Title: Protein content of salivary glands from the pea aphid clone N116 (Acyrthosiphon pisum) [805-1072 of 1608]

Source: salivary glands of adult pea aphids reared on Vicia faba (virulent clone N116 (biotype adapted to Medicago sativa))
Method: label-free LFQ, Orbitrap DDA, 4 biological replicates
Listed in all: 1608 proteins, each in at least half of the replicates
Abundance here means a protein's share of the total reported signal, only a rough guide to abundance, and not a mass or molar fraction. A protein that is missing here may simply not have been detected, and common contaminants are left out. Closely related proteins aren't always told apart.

ACPISUM_001753-T1 (apolipoprotein D-like): 200 ppm; ACPISUM_018185-T1 (THO complex subunit 4-like): 200 ppm; ACPISUM_012649-T1 (28 kDa heat- and acid-stable phosphoprotein-like): 190 ppm; ACPISUM_015229-T1 (eukaryotic translation initiation factor 2 subunit 3-like isoform X2): 190 ppm; ACPISUM_002359-T1 (succinate--CoA ligase): 190 ppm; ACPISUM_023585-T1 (AFG3-like protein 2): 190 ppm; ACPISUM_005787-T1 (protein piccolo isoform X1): 190 ppm; ACPISUM_012893-T1 (uncharacterized protein LOC100162171 isoform X1): 190 ppm; ACPISUM_014948-T1 (glycine--tRNA ligase): 190 ppm; ACPISUM_023217-T2 (spermine oxidase-like isoform X1): 190 ppm; ACPISUM_011287-T1 (stomatin-like protein 2, mitochondrial): 190 ppm; ACPISUM_016558-T1 (importin subunit alpha-4): 190 ppm.
ACPISUM_011152-T1 (bis(5-nucleosyl)-tetraphosphatase [asymmetrical]): 190 ppm; ACPISUM_011607-T1 (protein transport protein Sec61 subunit alpha): 190 ppm; ACPISUM_008367-T1 (uncharacterized protein LOC103308649): 190 ppm; ACPISUM_029852-T1 (probable protein phosphatase 2C T23F11.1): 190 ppm; ACPISUM_002671-T1 (alpha-soluble NSF attachment protein): 190 ppm; ACPISUM_007738-T1 (aldo-keto reductase family 1 member B10-like): 190 ppm; ACPISUM_021590-T1 (paramyosin, putative): 190 ppm; ACPISUM_022513-T1 (SAP domain-containing ribonucleoprotein): 190 ppm; ACPISUM_000218-T2 (pyridoxal phosphate homeostasis protein): 190 ppm; ACPISUM_017318-T1 (26S proteasome non-ATPase regulatory subunit 8): 190 ppm; ACPISUM_012839-T1 (Guanine nucleotide-binding protein G(o) subunit alpha): 180 ppm; ACPISUM_013269-T1 (tryptase beta-2): 180 ppm.
ACPISUM_017301-T1 (ubiquitin carboxyl-terminal hydrolase 7 isoform X2): 180 ppm; ACPISUM_022694-T1 (GDP-L-fucose synthase): 180 ppm; ACPISUM_005815-T1: 180 ppm; ACPISUM_022607-T1 (inosine-5-monophosphate dehydrogenase): 180 ppm; ACPISUM_008664-T1 (uncharacterized protein LOC100570454): 180 ppm; ACPISUM_023375-T1 (receptor expression-enhancing protein 5-like): 180 ppm; ACPISUM_016088-T1 (oxidation resistance protein 1 isoform X8): 180 ppm; ACPISUM_004261-T1 (28S ribosomal protein S36, mitochondrial isoform X2): 180 ppm; ACPISUM_014536-T1 (kinesin heavy chain): 180 ppm; ACPISUM_012192-T1 (uncharacterized protein LOC100302439 precursor): 180 ppm; ACPISUM_011735-T1 (PDZ and LIM domain protein 3 isoform X2): 180 ppm; ACPISUM_010364-T1 (atlastin): 180 ppm.
ACPISUM_021349-T1 (acylamino-acid-releasing enzyme-like): 180 ppm; ACPISUM_015203-T1 (7-methylguanosine phosphate-specific 5-nucleotidase): 180 ppm; ACPISUM_013788-T1 (eukaryotic peptide chain release factor subunit 1 isoform X2): 180 ppm; ACPISUM_001278-T1 (pyruvate dehydrogenase protein X component, mitochondrial-like): 180 ppm; ACPISUM_023896-T1 (selenoprotein F): 180 ppm; ACPISUM_019604-T1 (molybdenum cofactor sulfurase-like isoform X1): 180 ppm; ACPISUM_013362-T1 (prefoldin subunit 2): 180 ppm; ACPISUM_011725-T1 (septin-2): 180 ppm; ACPISUM_019920-T1 (long-chain fatty acid transport protein 4-like): 180 ppm; ACPISUM_002339-T1 (prefoldin subunit 3): 180 ppm; ACPISUM_019711-T1 (26S proteasome non-ATPase regulatory subunit 7): 180 ppm; ACPISUM_022005-T1 (NADP-dependent malic enzyme): 180 ppm.
ACPISUM_004861-T1 (casein kinase II subunit beta): 180 ppm; ACPISUM_018564-T1 (protein takeout-like): 180 ppm; ACPISUM_001082-T1 (probable 26S proteasome non-ATPase regulatory subunit 3): 180 ppm; ACPISUM_010547-T1 (S-adenosylmethionine synthase-like isoform X1): 180 ppm; ACPISUM_022063-T1 (acidic leucine-rich nuclear phosphoprotein 32 family member A): 170 ppm; ACPISUM_009221-T1 (myosin regulatory light chain sqh): 170 ppm; ACPISUM_021518-T1 (eukaryotic translation initiation factor 3 subunit E): 170 ppm; ACPISUM_011533-T1 (cystathionine beta-synthase): 170 ppm; ACPISUM_015757-T1 (ferrochelatase, mitochondrial): 170 ppm; ACPISUM_012663-T1 (tripeptidyl-peptidase 2): 170 ppm; ACPISUM_022841-T1 (dnaJ homolog subfamily C member 1): 170 ppm; ACPISUM_004956-T1 (eukaryotic initiation factor 4A): 170 ppm.
ACPISUM_025988-T1 (carbonic anhydrase 7-like isoform X2): 170 ppm; ACPISUM_021399-T1 (fatty acid synthase): 170 ppm; ACPISUM_000973-T1 (actin-related protein 3): 170 ppm; ACPISUM_020692-T1 (dynactin subunit 2): 170 ppm; ACPISUM_019762-T1 (actin-interacting protein 1 isoform X2): 170 ppm; ACPISUM_008454-T1 (ras-related protein Rab6 isoform X1): 170 ppm; ACPISUM_011618-T1 (dopamine N-acetyltransferase-like isoform X1): 170 ppm; ACPISUM_015369-T1 (leukotriene A-4 hydrolase): 170 ppm; ACPISUM_020746-T1 (galactokinase-like): 170 ppm; ACPISUM_017901-T1 (lambda-crystallin homolog): 170 ppm; ACPISUM_029837-T1 (T-complex protein 1 subunit eta): 170 ppm; ACPISUM_017621-T1 (zinc finger MYM-type protein 1-like): 170 ppm.
ACPISUM_017702-T1 (60S ribosomal protein L37a): 170 ppm; ACPISUM_013789-T1 (bifunctional purine biosynthesis protein PURH): 170 ppm; ACPISUM_022585-T1 (uncharacterized protein C05D11.1): 170 ppm; ACPISUM_001095-T1 (acyl carrier protein, mitochondrial-like): 160 ppm; ACPISUM_018674-T1 (heterogeneous nuclear ribonucleoprotein R isoform X1): 160 ppm; ACPISUM_000052-T1 (methionine-R-sulfoxide reductase B1 isoform X1): 160 ppm; ACPISUM_023417-T1 (collagen alpha-1(IV) chain): 160 ppm; ACPISUM_002660-T1 (protein yellow): 160 ppm; ACPISUM_001402-T1 (cathepsin B-like): 160 ppm; ACPISUM_002025-T1 (ankyrin-3-like isoform X1): 160 ppm; ACPISUM_000961-T1 (venom protease-like): 160 ppm; ACPISUM_008493-T1 (rho GDP-dissociation inhibitor 1): 160 ppm.
ACPISUM_022388-T1 (proteasome subunit beta type-6): 160 ppm; ACPISUM_017945-T1 (la protein homolog): 160 ppm; ACPISUM_020269-T1 (26S proteasome non-ATPase regulatory subunit 6): 160 ppm; ACPISUM_020868-T1 (tricarboxylate transport protein, mitochondrial): 160 ppm; ACPISUM_029685-T1 (26S proteasome non-ATPase regulatory subunit 13): 160 ppm; ACPISUM_005442-T1 (uncharacterized protein LOC100160261): 160 ppm; ACPISUM_001273-T1 (40S ribosomal protein S24): 160 ppm; ACPISUM_001525-T1 (acyl-CoA-binding protein homolog): 160 ppm; ACPISUM_011069-T1 (ubiquitin carboxyl-terminal hydrolase isozyme L5): 160 ppm; ACPISUM_011190-T1 (zinc finger protein on ecdysone puffs-like): 160 ppm; ACPISUM_019955-T1 (BAG domain-containing protein Samui isoform X2): 160 ppm; ACPISUM_006571-T1 (eukaryotic translation initiation factor 3 subunit F-1): 160 ppm.
ACPISUM_015179-T1 (SUMO-activating enzyme subunit 2): 160 ppm; ACPISUM_010635-T1 (succinate dehydrogenase [ubiquinone] iron-sulfur subunit, mitochondrial-like): 160 ppm; ACPISUM_015226-T1 (microsomal triglyceride transfer protein large subunit): 160 ppm; ACPISUM_008868-T1 (mitochondrial 2-oxoglutarate/malate carrier protein): 160 ppm; ACPISUM_014864-T1 (cell-death-related nuclease 7): 160 ppm; ACPISUM_017187-T1 (ras-related protein Rab-3): 160 ppm; ACPISUM_021248-T1 (protein singed): 160 ppm; ACPISUM_016649-T2 (GMP synthase [glutamine-hydrolyzing]): 160 ppm; ACPISUM_012352-T1 (AMP deaminase 2 isoform X1): 160 ppm; ACPISUM_017009-T1 (glutathione S-transferase-like): 160 ppm; ACPISUM_029779-T1 (ubiquitin-conjugating enzyme E2-17 kDa): 160 ppm; ACPISUM_009762-T1 (translocon-associated protein subunit alpha): 160 ppm.
ACPISUM_015786-T1 (ras-related protein Rab-5C): 160 ppm; ACPISUM_010489-T1 (serine/threonine-protein phosphatase alpha-2 isoform): 150 ppm; ACPISUM_011960-T1 (polyadenylate-binding protein-interacting protein 2B): 150 ppm; ACPISUM_020938-T1 (NADH dehydrogenase [ubiquinone] 1 alpha subcomplex subunit 5): 150 ppm; ACPISUM_007067-T1 (hydroxysteroid dehydrogenase-like protein 2): 150 ppm; ACPISUM_005319-T1 (heterogeneous nuclear ribonucleoprotein A1, A2/B1 homolog): 150 ppm; ACPISUM_009705-T1 (calcium channel flower isoform X2): 150 ppm; ACPISUM_001141-T1 (asparagine--tRNA ligase, cytoplasmic): 150 ppm; ACPISUM_006323-T1 (hydroxymethylglutaryl-CoA synthase 1): 150 ppm; ACPISUM_000665-T1 (NADH dehydrogenase [ubiquinone] flavoprotein 3, mitochondrial): 150 ppm; ACPISUM_007438-T1 (protein obstructor-E isoform X1): 150 ppm; ACPISUM_004905-T1 (pollen-specific leucine-rich repeat extensin-like protein 2): 150 ppm.
ACPISUM_021188-T1 (probable NADH dehydrogenase [ubiquinone] 1 alpha subcomplex subunit 12): 150 ppm; ACPISUM_019822-T1 (SUMO-conjugating enzyme UBC9-B): 150 ppm; ACPISUM_005598-T1 (ubiquitin-conjugating enzyme E2 G2): 150 ppm; ACPISUM_023381-T1 (phenylalanine--tRNA ligase beta subunit): 150 ppm; ACPISUM_000230-T1 (small ubiquitin-related modifier-like): 150 ppm; ACPISUM_017222-T1 (thioredoxin domain-containing protein): 150 ppm; ACPISUM_002219-T1 (aminopeptidase N isoform X1): 150 ppm; ACPISUM_021795-T1 (venom carboxylesterase-6-like isoform X1): 150 ppm; ACPISUM_007150-T1 (ankyrin-2-like isoform X10): 150 ppm; ACPISUM_018885-T2 (sorting nexin-6 isoform X2): 150 ppm; ACPISUM_014418-T1 (signal peptidase complex subunit 3): 150 ppm; ACPISUM_020653-T1 (protein obstructor-E-like): 150 ppm.
ACPISUM_006413-T1 (ATPase ASNA1 homolog): 150 ppm; ACPISUM_005486-T1 (apoptosis-inducing factor 3-like isoform X1): 150 ppm; ACPISUM_016032-T1 (skin secretory protein xP2-like): 150 ppm; ACPISUM_003242-T1 (glycine-rich protein DOT1-like isoform X1): 150 ppm; ACPISUM_013301-T1 (eukaryotic initiation factor 4A-III): 150 ppm; ACPISUM_012108-T1 (selenide, water dikinase): 150 ppm; ACPISUM_001894-T1 (5-oxoprolinase isoform X1): 150 ppm; ACPISUM_018073-T1 (vitellogenin isoform X1): 150 ppm; ACPISUM_013857-T1 (anamorsin homolog): 150 ppm; ACPISUM_022659-T1 (secretory carrier-associated membrane protein 5B): 140 ppm; ACPISUM_021126-T1 (probable glutamine--tRNA ligase): 140 ppm; ACPISUM_000011-T1 (prefoldin subunit 1): 140 ppm.
ACPISUM_008191-T1 (5-nucleotidase domain-containing protein 1): 140 ppm; ACPISUM_017997-T1 (annexin B9 isoform X1): 140 ppm; ACPISUM_022504-T1 (histidine--tRNA ligase, cytoplasmic): 140 ppm; ACPISUM_029760-T1 (Ubiquitin carboxyl-terminal hydrolase 5): 140 ppm; ACPISUM_013460-T1 (synaptotagmin 1 isoform X1): 140 ppm; ACPISUM_007230-T1 (fatty acid-binding protein, muscle-like isoform X1): 140 ppm; ACPISUM_001527-T1 (non-specific lipid-transfer protein): 140 ppm; ACPISUM_008712-T1 (isoleucine--tRNA ligase, cytoplasmic): 140 ppm; ACPISUM_020765-T1 (eukaryotic translation initiation factor 3 subunit K): 140 ppm; ACPISUM_002257-T1 (adenylosuccinate lyase): 140 ppm; ACPISUM_009941-T1 (proteasome subunit beta type-7-like): 140 ppm; ACPISUM_003074-T1 (heat shock protein 75 kDa, mitochondrial): 140 ppm.
ACPISUM_021658-T1 (splicing factor U2af 38 kDa subunit): 140 ppm; ACPISUM_014620-T1 (Golgi reassembly-stacking protein 2): 140 ppm; ACPISUM_016658-T1 (transmembrane emp24 domain-containing protein bai): 140 ppm; ACPISUM_005930-T1 (eukaryotic translation initiation factor 4 gamma 3-like isoform X2): 140 ppm; ACPISUM_018611-T1 (RNA-binding protein cabeza isoform X1): 140 ppm; ACPISUM_015181-T1 (aspartate--tRNA ligase, cytoplasmic): 140 ppm; ACPISUM_020817-T1 (peroxidase-like isoform X1): 140 ppm; ACPISUM_005932-T1 (eukaryotic translation initiation factor 6): 140 ppm; ACPISUM_027918-T1 (vacuolar protein sorting-associated protein 29): 140 ppm; ACPISUM_023493-T1 (calbindin-32 isoform X2): 140 ppm; ACPISUM_013296-T1 (myosin-2 heavy chain-like): 140 ppm; ACPISUM_020794-T1 (glutamate--cysteine ligase catalytic subunit): 140 ppm.
ACPISUM_023407-T1 (phosphomannomutase): 140 ppm; ACPISUM_008405-T1 (valine--tRNA ligase): 140 ppm; ACPISUM_007320-T1 (uncharacterized protein LOC100167449 precursor): 140 ppm; ACPISUM_024416-T1 (protein PFC0760c-like): 140 ppm; ACPISUM_010750-T1 (multiple PDZ domain protein-like isoform X3): 140 ppm; ACPISUM_002037-T1 (putative hydroxypyruvate isomerase): 140 ppm; ACPISUM_009370-T1 (protein enhancer of sevenless 2B): 140 ppm; ACPISUM_022933-T1 (major facilitator superfamily domain-containing protein 6): 140 ppm; ACPISUM_016188-T1 (eukaryotic translation initiation factor 2 subunit 1): 140 ppm; ACPISUM_009151-T1 (PERQ amino acid-rich with GYF domain-containing protein CG11148 isoform X1): 130 ppm; ACPISUM_006977-T1 (longitudinals lacking protein-like): 130 ppm; ACPISUM_004888-T1 (IDLSRF-like peptide): 130 ppm.
ACPISUM_018699-T1 (F-actin-capping protein subunit beta): 130 ppm; ACPISUM_009420-T1 (lamin Dm0): 130 ppm; ACPISUM_023188-T1 (hydroxyacylglutathione hydrolase, mitochondrial isoform X1): 130 ppm; ACPISUM_021565-T1: 130 ppm; ACPISUM_000207-T1 (glutamyl aminopeptidase-like isoform X1): 130 ppm; ACPISUM_023650-T1 (46 kDa FK506-binding nuclear protein): 130 ppm; ACPISUM_018571-T1 (ras-related protein Rab-11A): 130 ppm; ACPISUM_011374-T1 (methionine aminopeptidase 2): 130 ppm; ACPISUM_007113-T1 (aldo-keto reductase, putative): 130 ppm; ACPISUM_019717-T1 (renin receptor): 130 ppm; ACPISUM_001161-T1 (ADP-ribosylation factor-like protein 3): 130 ppm; ACPISUM_005030-T1 (complexin isoform X3): 130 ppm.
ACPISUM_015370-T1 (charged multivesicular body protein 4b): 130 ppm; ACPISUM_018887-T1 (L-asparaginase): 130 ppm; ACPISUM_006424-T1 (prefoldin subunit 5): 130 ppm; ACPISUM_022169-T1 (laminin subunit alpha): 130 ppm; ACPISUM_012731-T1 (protein takeout): 130 ppm; ACPISUM_023369-T1 (enoyl-CoA delta isomerase 1, mitochondrial-like): 130 ppm; ACPISUM_014614-T1 (lissencephaly-1 homolog): 130 ppm; ACPISUM_005264-T1 (protein RCC2 homolog): 130 ppm; ACPISUM_006875-T1 (protein ROP isoform X1): 130 ppm; ACPISUM_000819-T1 (leucine-rich repeat-containing protein 15-like): 130 ppm; ACPISUM_010343-T1 (uncharacterized protein LOC100162280): 130 ppm; ACPISUM_018126-T1 (sorting nexin-12): 130 ppm.
ACPISUM_010570-T1 (nicotinate phosphoribosyltransferase isoform X2): 130 ppm; ACPISUM_019737-T1 (galectin-9-like isoform X1): 130 ppm; ACPISUM_013495-T1 (protein NipSnap): 130 ppm; ACPISUM_019890-T1 (copine-8-like isoform X1): 130 ppm; ACPISUM_022471-T1 (protein dpy-30 homolog): 130 ppm; ACPISUM_015388-T1 (putative aldehyde dehydrogenase family 7 member A1 homolog): 130 ppm; ACPISUM_020329-T1 (cold shock domain-containing protein CG9705): 130 ppm; ACPISUM_013407-T1 (WD repeat and FYVE domain-containing protein 2): 130 ppm; ACPISUM_010486-T1 (phosphatidylinositol-binding clathrin assembly protein LAP isoform X1): 130 ppm; ACPISUM_007441-T1 (ADP-ribosylation factor 2): 130 ppm; ACPISUM_029881-T1 (dnaJ protein homolog 1): 130 ppm; ACPISUM_015248-T1 (NADPH-cytochrome P450 reductase): 130 ppm.
ACPISUM_015927-T1 (protein lap4 isoform X1): 130 ppm; ACPISUM_029579-T1 (alpha-N-acetylgalactosaminidase-like): 130 ppm; ACPISUM_020628-T3 (membrane-bound alkaline phosphatase-like): 120 ppm; ACPISUM_002904-T1 (proliferating cell nuclear antigen): 120 ppm; ACPISUM_021325-T1 (C-1-tetrahydrofolate synthase, cytoplasmic): 120 ppm; ACPISUM_005358-T1 (translocating chain-associated membrane protein 1-like 1): 120 ppm; ACPISUM_012574-T1 (calpain-A isoform X3): 120 ppm; ACPISUM_010704-T1 (S-formylglutathione hydrolase): 120 ppm; ACPISUM_024450-T1 (protein DDI1 homolog 2 isoform X1): 120 ppm; ACPISUM_017018-T1 (endoplasmic reticulum-Golgi intermediate compartment protein 3): 120 ppm; ACPISUM_014546-T1 (tubulointerstitial nephritis antigen-like): 120 ppm; ACPISUM_019249-T1: 120 ppm.
ACPISUM_014135-T1 (inter-alpha-trypsin inhibitor heavy chain H3-like): 120 ppm; ACPISUM_006496-T1 (mannose-1-phosphate guanyltransferase alpha-A isoform X1): 120 ppm; ACPISUM_011228-T1 (charged multivesicular body protein 5): 120 ppm; ACPISUM_022948-T1 (dolichyl-diphosphooligosaccharide--protein glycosyltransferase subunit 2): 120 ppm; ACPISUM_009241-T1 (la-related protein 4 isoform X4): 120 ppm; ACPISUM_022867-T1 (uncharacterized protein LOC111040419): 120 ppm; ACPISUM_019610-T1 (aminopeptidase N-like): 120 ppm; ACPISUM_005793-T2 (putative inorganic phosphate cotransporter isoform X2): 120 ppm; ACPISUM_010846-T1 (probable 4-coumarate--CoA ligase 1): 120 ppm; ACPISUM_018780-T1 (ubiquitin-conjugating enzyme E2 J1-like): 120 ppm; ACPISUM_012076-T1 (pyridoxal-dependent decarboxylase domain-containing protein 1): 120 ppm; ACPISUM_022641-T4 (aldehyde dehydrogenase, dimeric NADP-preferring isoform X4): 120 ppm.
ACPISUM_021711-T1 (lysosomal alpha-mannosidase isoform X2): 120 ppm; ACPISUM_015303-T1 (nucleotide exchange factor SIL1): 120 ppm; ACPISUM_017363-T1 (programmed cell death protein 6): 120 ppm; ACPISUM_014648-T1 (uncharacterized protein LOC100166244): 120 ppm; ACPISUM_029752-T1 (ADP-ribosylation factor-like protein 8B-A): 120 ppm; ACPISUM_028606-T1 (phosphoribosyl pyrophosphate synthase-associated protein 2): 120 ppm; ACPISUM_016489-T1 (eukaryotic translation initiation factor 5): 120 ppm; ACPISUM_010789-T1 (phosphatidylinositol 5-phosphate 4-kinase type-2 alpha isoform X2): 120 ppm; ACPISUM_014133-T1 (high mobility group protein DSP1 isoform X1): 120 ppm; ACPISUM_003870-T1 (sorting nexin-2): 120 ppm; ACPISUM_017552-T1 (protein transport protein Sec24A): 120 ppm; ACPISUM_020227-T1 (uncharacterized protein LOC103310334): 120 ppm.
ACPISUM_002040-T1 (enolase-phosphatase E1): 120 ppm; ACPISUM_023727-T1 (grpE protein homolog 1, mitochondrial): 120 ppm; ACPISUM_014750-T1 (reticulon-4-interacting protein 1 homolog, mitochondrial): 120 ppm; ACPISUM_020828-T1 (mitochondrial import inner membrane translocase subunit Tim10): 120 ppm; ACPISUM_001807-T1 (arginine--tRNA ligase, cytoplasmic): 120 ppm; ACPISUM_004863-T1 (actin-like protein 6B): 120 ppm; ACPISUM_001660-T1 (hydroxylysine kinase): 120 ppm; ACPISUM_019686-T1 (CAAX prenyl protease 1 homolog): 120 ppm; ACPISUM_016732-T2 (3-hydroxyisobutyryl-CoA hydrolase, mitochondrial): 120 ppm; ACPISUM_017858-T1 (aminopeptidase N-like): 120 ppm; ACPISUM_017237-T1 (excitatory amino acid transporter 1 isoform X1): 120 ppm; ACPISUM_009858-T1 (tripeptidyl-peptidase 2): 120 ppm.
ACPISUM_006570-T1 (protein sly1 homolog): 120 ppm; ACPISUM_002842-T1 (MICOS complex subunit Mic60 isoform X2): 120 ppm; ACPISUM_022094-T1 (CDGSH iron-sulfur domain-containing protein 2 homolog): 120 ppm; ACPISUM_007040-T1 (probable protein phosphatase CG10417): 110 ppm.